# PP_4616 YebG family protein, Pseudomonas putida

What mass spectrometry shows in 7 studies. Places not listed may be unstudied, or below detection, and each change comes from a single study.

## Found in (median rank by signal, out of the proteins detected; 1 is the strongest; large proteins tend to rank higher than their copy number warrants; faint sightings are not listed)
cultured cells — #1200 of 2100 (7 studies, 600 to 1600)

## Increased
CRISPRi PP_0368+PP_0751+PP_0812 vs control strain — Pseudomonas putida KT2440 CRISPRi strains engineered for isoprenol production — 3.9× (n=3)
CRISPRi PP_0368+PP_0751+PP_0813 vs control strain — Pseudomonas putida KT2440 CRISPRi strains engineered for isoprenol production — 3.8× (n=3)
CRISPRi PP_0368+PP_0812+PP_0814 vs control strain — Pseudomonas putida KT2440 CRISPRi strains engineered for isoprenol production — 4.1× (n=3)
CRISPRi PP_0368+PP_0812+PP_0815+PP_2136 vs control strain — Pseudomonas putida KT2440 CRISPRi strains engineered for isoprenol production — 3.1× (n=3); this study has 6 more such comparisons

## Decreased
CRISPRi of PP_0813, PP_1769, PP_4189 vs control strain — Pseudomonas putida KT2440 isoprenol-producing CRISPRi strains — 2.9× (n=3)